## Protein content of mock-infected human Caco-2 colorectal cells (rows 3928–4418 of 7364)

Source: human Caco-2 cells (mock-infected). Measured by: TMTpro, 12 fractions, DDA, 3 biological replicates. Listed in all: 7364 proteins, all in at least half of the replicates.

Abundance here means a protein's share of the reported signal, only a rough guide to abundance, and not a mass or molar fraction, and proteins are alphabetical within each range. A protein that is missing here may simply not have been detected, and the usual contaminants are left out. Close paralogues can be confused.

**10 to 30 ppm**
  AAGAB – Alpha- and gamma-adaptin-binding protein p34
  ABCB6 – ATP-binding cassette sub-family B member 6
  ABHD4 – (Lyso)-N-acylphosphatidylethanolamine lipase
  ACE2 – Angiotensin-converting enzyme 2
  ACOX3 – Peroxisomal acyl-coenzyme A oxidase 3
  ACSM3 – Acyl-coenzyme A synthetase ACSM3, mitochondrial
  ACTR10 – Actin-related protein 10
  ACTR5 – Actin-related protein 5
  ADGRE5 – Adhesion G protein-coupled receptor E5
  ADPRS – ADP-ribosylhydrolase ARH3
  AFF4 – AF4/FMR2 family member 4
  AFG2A – ATPase family gene 2 protein homolog A
  AFTPH – Aftiphilin
  AHCYL1 – S-adenosylhomocysteine hydrolase-like protein 1
  AIFM2 – Ferroptosis suppressor protein 1
  AK6 – Adenylate kinase isoenzyme 6
  AKAP17A – A-kinase anchor protein 17A
  AKR1C1 – Aldo-keto reductase family 1 member C1
  ALDH1A2 – Retinal dehydrogenase 2
  ALG10 – Dol-P-Glc:Glc(2)Man(9)GlcNAc(2)-PP-Dol alpha-1,2-glucosyltransferase
  ALG13 – UDP-N-acetylglucosamine transferase subunit ALG13
  ALG3 – Dol-P-Man:Man(5)GlcNAc(2)-PP-Dol alpha-1,3-mannosyltransferase
  ALG6 – Dolichyl pyrophosphate Man9GlcNAc2 alpha-1,3-glucosyltransferase
  AMPD2 – AMP deaminase 2
  ANKRD28 – Serine/threonine-protein phosphatase 6 regulatory ankyrin repeat subunit A
  ANKRD54 – Ankyrin repeat domain-containing protein 54
  ANKS1A – Ankyrin repeat and SAM domain-containing protein 1A
  ARFIP2 – Arfaptin-2
  ARG1 – Arginase-1
  ARHGAP26 – Rho GTPase-activating protein 26
  ARHGEF12 – Rho guanine nucleotide exchange factor 12
  ARHGEF18 – Rho guanine nucleotide exchange factor 18
  ARID1B – AT-rich interactive domain-containing protein 1B
  ASCC1 – Activating signal cointegrator 1 complex subunit 1
  ASRGL1 – Isoaspartyl peptidase/L-asparaginase
  ATG9A – Autophagy-related protein 9A
  ATP5MJ – ATP synthase F(0) complex subunit j, mitochondrial
  ATRAID – All-trans retinoic acid-induced differentiation factor
  ATRN – Attractin
  AZGP1 – Zinc-alpha-2-glycoprotein
  B3GAT3 – Galactosylgalactosylxylosylprotein 3-beta-glucuronosyltransferase 3
  B4GAT1 – Beta-1,4-glucuronyltransferase 1
  BAX – Apoptosis regulator BAX
  BCKDK – Branched-chain alpha-ketoacid dehydrogenase kinase
  BECN1 – Beclin-1
  BRD1 – Bromodomain-containing protein 1
  BRMS1 – Breast cancer metastasis-suppressor 1
  BUD23 – 18S rRNA (guanine-N(7))-methyltransferase
  C1D – Nuclear nucleic acid-binding protein C1D
  CALCOCO2 – Calcium-binding and coiled-coil domain-containing protein 2
  CARS2 – Probable cysteine--tRNA ligase, mitochondrial
  CASC3 – Protein CASC3
  CASP7 – Caspase-7
  CBR3 – Carbonyl reductase [NADPH] 3
  CBX8 – Chromobox protein homolog 8
  CCDC22 – Coiled-coil domain-containing protein 22
  CCDC25 – Coiled-coil domain-containing protein 25
  CCDC43 – Coiled-coil domain-containing protein 43
  CCDC9 – Coiled-coil domain-containing protein 9
  CCNH – Cyclin-H
  CCNY – Cyclin-Y
  CCZ1B – Vacuolar fusion protein CCZ1 homolog B
  CD58 – Lymphocyte function-associated antigen 3
  CD74 – HLA class II histocompatibility antigen gamma chain
  CDAN1 – Codanin-1
  CDC20 – Cell division cycle protein 20 homolog
  CDC45 – Cell division control protein 45 homolog
  CDCP1 – CUB domain-containing protein 1
  CDK17 – Cyclin-dependent kinase 17
  CDYL – Chromodomain Y-like protein
  CENATAC – Centrosomal AT-AC splicing factor
  CENPB – Major centromere autoantigen B
  CEP55 – Centrosomal protein of 55 kDa
  CGAS – Cyclic GMP-AMP synthase
  CGGBP1 – CGG triplet repeat-binding protein 1
  CHCHD1 – Small ribosomal subunit protein mS37
  CHD3 – Chromodomain-helicase-DNA-binding protein 3
  CHD7 – Chromodomain-helicase-DNA-binding protein 7
  CHST13 – Carbohydrate sulfotransferase 13
  CHTF18 – Chromosome transmission fidelity protein 18 homolog
  CIAO2A – Cytosolic iron-sulfur assembly component 2A
  CISD3 – CDGSH iron-sulfur domain-containing protein 3, mitochondrial
  CKAP2 – Cytoskeleton-associated protein 2
  CKMT1A – Creatine kinase U-type, mitochondrial
  CLDN4 – Claudin-4
  CLTCL1 – Clathrin heavy chain 2
  CMIP – C-Maf-inducing protein
  COA7 – Cytochrome c oxidase assembly factor 7
  COG3 – Conserved oligomeric Golgi complex subunit 3
  COG8 – Conserved oligomeric Golgi complex subunit 8
  COQ5 – 2-methoxy-6-polyprenyl-1,4-benzoquinol methylase, mitochondrial
  CPS1 – Carbamoyl-phosphate synthase [ammonia], mitochondrial
  CREBBP – CREB-binding protein
  CREG1 – Protein CREG1
  CRIP2 – Cysteine-rich protein 2
  CRYZL1 – Quinone oxidoreductase-like protein 1
  CSNK1D – Casein kinase I isoform delta
  CTDP1 – RNA polymerase II subunit A C-terminal domain phosphatase
  CTDSPL2 – CTD small phosphatase-like protein 2
  CXorf38 – Uncharacterized protein CXorf38
  CYBC1 – Cytochrome b-245 chaperone 1
  D2HGDH – D-2-hydroxyglutarate dehydrogenase, mitochondrial
  DAAM1 – Disheveled-associated activator of morphogenesis 1
  DDC – Aromatic-L-amino-acid decarboxylase
  DDX19B – ATP-dependent RNA helicase DDX19B
  DDX31 – ATP-dependent DNA helicase DDX31
  DDX49 – Probable ATP-dependent RNA helicase DDX49
  DGUOK – Deoxyguanosine kinase, mitochondrial
  DHRS11 – Dehydrogenase/reductase SDR family member 11
  DHRS4 – Dehydrogenase/reductase SDR family member 4
  DLGAP5 – Disks large-associated protein 5
  DMAC2L – ATP synthase subunit s, mitochondrial
  DNAAF10 – Dynein axonemal assembly factor 10
  DNAJC16 – DnaJ homolog subfamily C member 16
  DNPH1 – 5-hydroxymethyl-dUMP N-hydrolase
  DOCK1 – Dedicator of cytokinesis protein 1
  DOCK8 – Dedicator of cytokinesis protein 8
  DPY19L1 – Protein C-mannosyl-transferase DPY19L1
  DR1 – Protein Dr1
  DTNBP1 – Dysbindin
  EEF1AKMT4 – EEF1A lysine methyltransferase 4
  EHBP1 – EH domain-binding protein 1
  EHMT2 – Histone-lysine N-methyltransferase EHMT2
  EIF2AK3 – Eukaryotic translation initiation factor 2-alpha kinase 3
  EIF2AK4 – eIF-2-alpha kinase GCN2
  EIF2D – Eukaryotic translation initiation factor 2D
  EIF4E2 – Eukaryotic translation initiation factor 4E type 2
  EIPR1 – EARP and GARP complex-interacting protein 1
  ELMO2 – Engulfment and cell motility protein 2
  ELMOD2 – ELMO domain-containing protein 2
  EMC3 – ER membrane protein complex subunit 3
  EMILIN2 – EMILIN-2
  ENO2 – Gamma-enolase
  ENSA – Alpha-endosulfine
  EPN2 – Epsin-2
  EPSTI1 – Epithelial-stromal interaction protein 1
  ERI3 – ERI1 exoribonuclease 3
  ESCO1 – N-acetyltransferase ESCO1
  EXOC6B – Exocyst complex component 6B
  EXT2 – Exostosin-2
  FA2H – Fatty acid 2-hydroxylase
  FAM111B – Serine protease FAM111B
  FAM118B – Protein FAM118B
  FAM91A1 – Protein FAM91A1
  FARP2 – FERM, ARHGEF and pleckstrin domain-containing protein 2
  FBXL18 – F-box/LRR-repeat protein 18
  FIBP – Acidic fibroblast growth factor intracellular-binding protein
  FITM2 – Acyl-coenzyme A diphosphatase FITM2
  FKBP14 – Peptidyl-prolyl cis-trans isomerase FKBP14
  FNTB – Protein farnesyltransferase subunit beta
  FRRS1 – Ferric-chelate reductase 1
  FTL – Ferritin light chain
  FYTTD1 – UAP56-interacting factor
  GAB2 – GRB2-associated-binding protein 2
  GABPA – GA-binding protein alpha chain
  GALK2 – N-acetylgalactosamine kinase
  GAMT – Guanidinoacetate N-methyltransferase
  GCC1 – GRIP and coiled-coil domain-containing protein 1
  GDAP1 – Ganglioside-induced differentiation-associated protein 1
  GDE1 – Glycerophosphodiester phosphodiesterase 1
  GGPS1 – Geranylgeranyl pyrophosphate synthase
  GGT1 – Glutathione hydrolase 1 proenzyme
  GINS3 – DNA replication complex GINS protein PSF3
  GLCE – D-glucuronyl C5-epimerase
  GLE1 – mRNA export factor GLE1
  GLMN – Glomulin
  GNA12 – Guanine nucleotide-binding protein subunit alpha-12
  GNG5 – Guanine nucleotide-binding protein G(I)/G(S)/G(O) subunit gamma-5
  GPAT4 – Glycerol-3-phosphate acyltransferase 4
  GPATCH11 – G patch domain-containing protein 11
  GPATCH8 – G patch domain-containing protein 8
  GPHN – Gephyrin
  GPR89B – Golgi pH regulator B
  GPX7 – Glutathione peroxidase 7
  GRAMD1A – Protein Aster-A
  GTF2H1 – General transcription factor IIH subunit 1
  GTF2H3 – General transcription factor IIH subunit 3
  HAUS4 – HAUS augmin-like complex subunit 4
  HDAC3 – Histone deacetylase 3
  HDAC7 – Histone deacetylase 7
  HEATR5A – HEAT repeat-containing protein 5A
  HEATR5B – HEAT repeat-containing protein 5B
  HIC2 – Hypermethylated in cancer 2 protein
  HNF1A – Hepatocyte nuclear factor 1-alpha
  HPS6 – BLOC-2 complex member HPS6
  HSD17B8 – (3R)-3-hydroxyacyl-CoA dehydrogenase
  HSP90B2P – Putative endoplasmin-like protein
  HSPA13 – Heat shock 70 kDa protein 13
  IFT25 – Intraflagellar transport protein 25 homolog
  IGSF3 – Immunoglobulin superfamily member 3
  IMP3 – U3 small nucleolar ribonucleoprotein protein IMP3
  INPP5K – Inositol polyphosphate 5-phosphatase K
  INTS10 – Integrator complex subunit 10
  INTS7 – Integrator complex subunit 7
  IRF9 – Interferon regulatory factor 9
  ISG20L2 – Interferon-stimulated 20 kDa exonuclease-like 2
  ITGB6 – Integrin beta-6
  JAGN1 – Protein jagunal homolog 1
  KCMF1 – E3 ubiquitin-protein ligase KCMF1
  KIF14 – Kinesin-like protein KIF14
  KIF15 – Kinesin-like protein KIF15
  LAMB2 – Laminin subunit beta-2
  LAMTOR5 – Ragulator complex protein LAMTOR5
  LANCL1 – Glutathione S-transferase LANCL1
  LENG8 – Leukocyte receptor cluster member 8
  LGALSL – Galectin-related protein
  LMBRD1 – Lysosomal cobalamin transport escort protein LMBD1
  LRIF1 – Ligand-dependent nuclear receptor-interacting factor 1
  LRRC41 – Leucine-rich repeat-containing protein 41
  LRRFIP2 – Leucine-rich repeat flightless-interacting protein 2
  MACC1 – Metastasis-associated in colon cancer protein 1
  MACO1 – Macoilin
  MAEA – E3 ubiquitin-protein transferase MAEA
  MAGED1 – Melanoma-associated antigen D1
  MAP1LC3B – Microtubule-associated protein 1 light chain 3 beta
  MAP3K7 – Mitogen-activated protein kinase kinase kinase 7
  MAP7D1 – MAP7 domain-containing protein 1
  MAPKAPK2 – MAP kinase-activated protein kinase 2
  MARS2 – Methionine--tRNA ligase, mitochondrial
  MAX – Protein max
  MBD2 – Methyl-CpG-binding domain protein 2
  MBD4 – Methyl-CpG-binding domain protein 4
  MBLAC2 – Acyl-coenzyme A thioesterase MBLAC2
  MCEE – Methylmalonyl-CoA epimerase, mitochondrial
  MCM3AP – Germinal-center associated nuclear protein
  MEAF6 – Chromatin modification-related protein MEAF6
  MECR – Enoyl-[acyl-carrier-protein] reductase, mitochondrial
  MED15 – Mediator of RNA polymerase II transcription subunit 15
  MED24 – Mediator of RNA polymerase II transcription subunit 24
  MED27 – Mediator of RNA polymerase II transcription subunit 27
  MED4 – Mediator of RNA polymerase II transcription subunit 4
  MEMO1 – Protein MEMO1
  METTL16 – RNA N(6)-adenosine-methyltransferase METTL16
  METTL3 – N(6)-adenosine-methyltransferase catalytic subunit METTL3
  MID1 – E3 ubiquitin-protein ligase Midline-1
  MINPP1 – Multiple inositol polyphosphate phosphatase 1
  MOCS2 – Molybdopterin synthase catalytic subunit
  MOSPD2 – Motile sperm domain-containing protein 2
  MPC2 – Mitochondrial pyruvate carrier 2
  MPHOSPH6 – M-phase phosphoprotein 6
  MPI – Mannose-6-phosphate isomerase
  MRPL18 – Large ribosomal subunit protein uL18m
  MRPL35 – Large ribosomal subunit protein bL35m
  MRPS11 – Small ribosomal subunit protein uS11m
  MRPS17 – Small ribosomal subunit protein uS17m
  MRS2 – Magnesium transporter MRS2 homolog, mitochondrial
  MSL1 – Male-specific lethal 1 homolog
  MT-ATP6 – ATP synthase F(0) complex subunit a
  MTCL1 – Microtubule cross-linking factor 1
  MTG1 – Mitochondrial ribosome-associated GTPase 1
  MTG2 – Mitochondrial ribosome-associated GTPase 2
  MYO9B – Unconventional myosin-IXb
  NAA40 – N-alpha-acetyltransferase 40
  NABP2 – SOSS complex subunit B1
  NADSYN1 – Glutamine-dependent NAD(+) synthetase
  NCDN – Neurochondrin
  NDUFAB1 – Acyl carrier protein, mitochondrial
  NDUFB3 – NADH dehydrogenase [ubiquinone] 1 beta subcomplex subunit 3
  NEDD4 – E3 ubiquitin-protein ligase NEDD4
  NEDD4L – E3 ubiquitin-protein ligase NEDD4-like
  NEPRO – Nucleolus and neural progenitor protein
  NFXL1 – NF-X1-type zinc finger protein NFXL1
  NFYA – Nuclear transcription factor Y subunit alpha
  NOA1 – Nitric oxide-associated protein 1
  NOM1 – Nucleolar MIF4G domain-containing protein 1
  NOMO2 – BOS complex subunit NOMO2
  NOP10 – H/ACA ribonucleoprotein complex subunit 3
  NPM3 – Nucleoplasmin-3
  NQO2 – Ribosyldihydronicotinamide dehydrogenase [quinone]
  NRAS – GTPase NRas
  NRM – Nurim
  NSD2 – Histone-lysine N-methyltransferase NSD2
  NSMCE1 – Non-structural maintenance of chromosomes element 1 homolog
  NT5DC3 – 5'-nucleotidase domain-containing protein 3
  NT5E – 5'-nucleotidase
  NUDT19 – Acyl-coenzyme A diphosphatase NUDT19
  NVL – Nuclear valosin-containing protein-like
  OBSL1 – Obscurin-like protein 1
  OSBPL11 – Oxysterol-binding protein-related protein 11
  OTUD4 – OTU domain-containing protein 4
  OTUD7B – OTU domain-containing protein 7B
  OTULIN – Ubiquitin thioesterase otulin
  PANK4 – 4'-phosphopantetheine phosphatase
  PAPSS2 – Bifunctional 3'-phosphoadenosine 5'-phosphosulfate synthase 2
  PARG – Poly(ADP-ribose) glycohydrolase
  PAXBP1 – PAX3- and PAX7-binding protein 1
  PCBP3 – Poly(rC)-binding protein 3
  PDE4DIP – Myomegalin
  PDF – Peptide deformylase, mitochondrial
  PDZD11 – PDZ domain-containing protein 11
  PEX13 – Peroxisomal membrane protein PEX13
  PEX16 – Peroxisomal membrane protein PEX16
  PEX26 – Peroxisome assembly protein 26
  PFDN6 – Prefoldin subunit 6
  PFKFB3 – 6-phosphofructo-2-kinase/fructose-2,6-bisphosphatase 3
  PGK2 – Phosphoglycerate kinase 2
  PHKB – Phosphorylase b kinase regulatory subunit beta
  PHKG2 – Phosphorylase b kinase gamma catalytic chain, liver/testis isoform
  PIGK – GPI-anchor transamidase
  PINX1 – PIN2/TERF1-interacting telomerase inhibitor 1
  PLPP2 – Phospholipid phosphatase 2
  PNISR – Arginine/serine-rich protein PNISR
  POGLUT2 – Protein O-glucosyltransferase 2
  POLE3 – DNA polymerase epsilon subunit 3
  POP4 – Ribonuclease P protein subunit p29
  POU2F1 – POU domain, class 2, transcription factor 1
  PPIE – Peptidyl-prolyl cis-trans isomerase E
  PPIP5K2 – Inositol hexakisphosphate and diphosphoinositol-pentakisphosphate kinase 2
  PPM1F – Protein phosphatase 1F
  PPOX – Protoporphyrinogen oxidase
  PPP1R14B – Protein phosphatase 1 regulatory subunit 14B
  PPP1R3D – Protein phosphatase 1 regulatory subunit 3D
  PPP1R9A – Neurabin-1
  PPP2R5C – Serine/threonine-protein phosphatase 2A 56 kDa regulatory subunit gamma isoform
  PPP2R5E – Serine/threonine-protein phosphatase 2A 56 kDa regulatory subunit epsilon isoform
  PPP4R3B – Serine/threonine-protein phosphatase 4 regulatory subunit 3B
  PRKCA – Protein kinase C alpha type
  PRKD2 – Serine/threonine-protein kinase D2
  PROSER2 – Proline and serine-rich protein 2
  PRPF39 – Pre-mRNA-processing factor 39
  PRUNE1 – Exopolyphosphatase PRUNE1
  PSEN1 – Presenilin-1
  PSMB9 – Proteasome subunit beta type-9
  PTPN14 – Tyrosine-protein phosphatase non-receptor type 14
  PUM2 – Pumilio homolog 2
  PUS7L – Pseudouridylate synthase PUS7L
  QPCTL – Glutaminyl-peptide cyclotransferase-like protein
  QTRT1 – Queuine tRNA-ribosyltransferase catalytic subunit 1
  QTRT2 – Queuine tRNA-ribosyltransferase accessory subunit 2
  RAB27A – Ras-related protein Rab-27A
  RABAC1 – Prenylated Rab acceptor protein 1
  RAD51 – DNA repair protein RAD51 homolog 1
  RAI1 – Retinoic acid-induced protein 1
  RANBP9 – Ran-binding protein 9
  RAP2B – Ras-related protein Rap-2b
  RBBP9 – Serine hydrolase RBBP9
  RBFOX2 – RNA binding protein fox-1 homolog 2
  RBMS2 – RNA-binding motif, single-stranded-interacting protein 2
  RBMX2 – RNA-binding motif protein, X-linked 2
  RBPMS – RNA-binding protein with multiple splicing
  RCOR2 – REST corepressor 2
  RELCH – RAB11-binding protein RELCH
  RHOB – Rho-related GTP-binding protein RhoB
  RHOC – Rho-related GTP-binding protein RhoC
  RHOT1 – Mitochondrial Rho GTPase 1
  RIMOC1 – RAB7A-interacting MON1-CCZ1 complex subunit 1
  RING1 – E3 ubiquitin-protein ligase RING1
  RMND1 – Required for meiotic nuclear division protein 1 homolog
  RNASEH2C – Ribonuclease H2 subunit C
  RNASET2 – Ribonuclease T2
  RNF149 – E3 ubiquitin-protein ligase RNF149
  RNF169 – E3 ubiquitin-protein ligase RNF169
  RNGTT – mRNA-capping enzyme
  ROR1 – Inactive tyrosine-protein kinase transmembrane receptor ROR1
  RPAP1 – RNA polymerase II-associated protein 1
  RPL26L1 – Ribosomal protein uL24-like
  RPUSD4 – Pseudouridylate synthase RPUSD4, mitochondrial
  RREB1 – Ras-responsive element-binding protein 1
  RRP8 – Ribosomal RNA-processing protein 8
  RTN1 – Reticulon-1
  RUFY2 – RUN and FYVE domain-containing protein 2
  S100A8 – Protein S100-A8
  SAMD4A – Protein Smaug homolog 1
  SAP130 – Histone deacetylase complex subunit SAP130
  SCFD2 – Sec1 family domain-containing protein 2
  SCO2 – Protein SCO2 homolog, mitochondrial
  SDR39U1 – Epimerase family protein SDR39U1
  SELENOS – Selenoprotein S
  SFXN2 – Sideroflexin-2
  SFXN3 – Sideroflexin-3
  SH3PXD2B – SH3 and PX domain-containing protein 2B
  SHCBP1 – SHC SH2 domain-binding protein 1
  SHOC2 – Leucine-rich repeat protein SHOC-2
  SKA1 – SKA complex subunit 1
  SLC12A9 – Solute carrier family 12 member 9
  SLC29A1 – Equilibrative nucleoside transporter 1
  SLC35A2 – UDP-galactose translocator
  SLC35F6 – Solute carrier family 35 member F6
  SLC7A1 – High affinity cationic amino acid transporter 1
  SLC7A6OS – Probable RNA polymerase II nuclear localization protein SLC7A6OS
  SLFN5 – Schlafen family member 5
  SMC5 – Structural maintenance of chromosomes protein 5
  SMC6 – Structural maintenance of chromosomes protein 6
  SMG8 – Nonsense-mediated mRNA decay factor SMG8
  SMIM12 – Small integral membrane protein 12
  SP1 – Transcription factor Sp1
  SP3 – Transcription factor Sp3
  SP6 – Transcription factor Sp6
  SPIN1 – Spindlin-1
  SPRYD7 – SPRY domain-containing protein 7
  SRA1 – Steroid receptor RNA activator 1
  SRBD1 – S1 RNA-binding domain-containing protein 1
  SRCAP – Helicase SRCAP
  SRP19 – Signal recognition particle 19 kDa protein
  STAP2 – Signal-transducing adaptor protein 2
  STAU2 – Double-stranded RNA-binding protein Staufen homolog 2
  STK10 – Serine/threonine-protein kinase 10
  STK39 – STE20/SPS1-related proline-alanine-rich protein kinase
  STK4 – Serine/threonine-protein kinase 4
  STRIP1 – Striatin-interacting protein 1
  STX16 – Syntaxin-16
  SUMO2 – Small ubiquitin-related modifier 2
  SUOX – Sulfite oxidase, mitochondrial
  SURF4 – Surfeit locus protein 4
  SYP – Synaptophysin
  TAB1 – TGF-beta-activated kinase 1 and MAP3K7-binding protein 1
  TAF6 – Transcription initiation factor TFIID subunit 6
  TAF6L – TAF6-like RNA polymerase II p300/CBP-associated factor-associated factor 65 kDa subunit 6L
  TAOK1 – Serine/threonine-protein kinase TAO1
  TAX1BP3 – Tax1-binding protein 3
  TCEAL4 – Transcription elongation factor A protein-like 4
  TENT4B – Terminal nucleotidyltransferase 4B
  TERF2 – Telomeric repeat-binding factor 2
  TESC – Calcineurin B homologous protein 3
  TIMM29 – Mitochondrial import inner membrane translocase subunit Tim29
  TLK2 – Serine/threonine-protein kinase tousled-like 2
  TMEM181 – Transmembrane protein 181
  TMEM201 – Transmembrane protein 201
  TMEM209 – Transmembrane protein 209
  TMEM223 – Transmembrane protein 223
  TMEM259 – Membralin
  TMEM263 – Transmembrane protein 263
  TMEM41A – Transmembrane protein 41A
  TMEM62 – Transmembrane protein 62
  TNRC6B – Trinucleotide repeat-containing gene 6B protein
  TOM1L1 – TOM1-like protein 1
  TONSL – Tonsoku-like protein
  TOP3A – DNA topoisomerase 3-alpha
  TOR3A – Torsin-3A
  TPBG – Trophoblast glycoprotein
  TPMT – Thiopurine S-methyltransferase
  TPRG1L – Tumor protein p63-regulated gene 1-like protein
  TRAF2 – TNF receptor-associated factor 2
  TRAM2 – Translocating chain-associated membrane protein 2
  TRAPPC4 – Trafficking protein particle complex subunit 4
  TRAPPC6B – Trafficking protein particle complex subunit 6B
  TRIM26 – Tripartite motif-containing protein 26
  TRIM56 – E3 ubiquitin-protein ligase TRIM56
  TRIP4 – Activating signal cointegrator 1
  TRMT2A – tRNA (uracil-5-)-methyltransferase homolog A
  TSC1 – Hamartin
  TSC2 – Tuberin
  TTC7A – Tetratricopeptide repeat protein 7A
  TUBAL3 – Tubulin alpha chain-like 3
  TUBGCP3 – Gamma-tubulin complex component 3
  UBE2D2 – Ubiquitin-conjugating enzyme E2 D2
  UBE2G2 – Ubiquitin-conjugating enzyme E2 G2
  UBE2H – Ubiquitin-conjugating enzyme E2 H
  UBQLN2 – Ubiquilin-2
  UBTD2 – Ubiquitin domain-containing protein 2
  UCK2 – Uridine-cytidine kinase 2
  UCKL1 – Uridine-cytidine kinase-like 1
  UGT1A1 – UDP-glucuronosyltransferase 1A1
  UGT8 – 2-hydroxyacylsphingosine 1-beta-galactosyltransferase
  UQCRFS1 – Cytochrome b-c1 complex subunit Rieske, mitochondrial
  USP19 – Ubiquitin carboxyl-terminal hydrolase 19
  USP3 – Ubiquitin carboxyl-terminal hydrolase 3
  USP36 – Ubiquitin carboxyl-terminal hydrolase 36
  VEZF1 – Vascular endothelial zinc finger 1
  VILL – Villin-like protein
  VMA21 – Vacuolar ATPase assembly integral membrane protein VMA21
  VPS33B – Vacuolar protein sorting-associated protein 33B
  VTI1A – Vesicle transport through interaction with t-SNAREs homolog 1A
  WAC – WW domain-containing adapter protein with coiled-coil
  WASH2P – WAS protein family homolog 2
  WBP4 – WW domain-binding protein 4
  WDR37 – WD repeat-containing protein 37
  WDR45B – WD repeat domain phosphoinositide-interacting protein 3
  WDR48 – WD repeat-containing protein 48
  WDSUB1 – WD repeat, SAM and U-box domain-containing protein 1
  XPO6 – Exportin-6
  XXYLT1 – Xyloside xylosyltransferase 1
  YEATS4 – YEATS domain-containing protein 4
  YIF1A – Protein YIF1A
  YIF1B – Protein YIF1B
  ZBTB7B – Zinc finger and BTB domain-containing protein 7B
  ZC3H7A – Zinc finger CCCH domain-containing protein 7A
  ZC3H7B – Zinc finger CCCH domain-containing protein 7B
  ZC3HAV1L – Zinc finger CCCH-type antiviral protein 1-like
  ZDHHC5 – Palmitoyltransferase ZDHHC5
  ZFYVE16 – Zinc finger FYVE domain-containing protein 16
  ZFYVE19 – Abscission/NoCut checkpoint regulator
  ZMYM4 – Zinc finger MYM-type protein 4
  ZMYND11 – Zinc finger MYND domain-containing protein 11
  ZNF148 – Zinc finger protein 148
  ZNF30 – Zinc finger protein 30
  ZNF512B – Zinc finger protein 512B
  ZNF687 – Zinc finger protein 687
  ZNF706 – Zinc finger protein 706
  ZNRD2 – Protein ZNRD2
  ZWILCH – Protein zwilch homolog